# RPL23A (Large ribosomal subunit protein uL23), Equus caballus

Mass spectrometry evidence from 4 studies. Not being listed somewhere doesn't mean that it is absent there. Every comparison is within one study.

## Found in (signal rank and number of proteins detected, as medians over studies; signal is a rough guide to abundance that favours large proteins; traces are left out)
articular cartilage	no. 92 of 3000 (1 study)
yolk sac fluid	no. 370 of 660 (1 study)
myofibroblasts	no. 1100 of 3200 (1 study)
left atrium	no. 2000 of 3100 (1 study)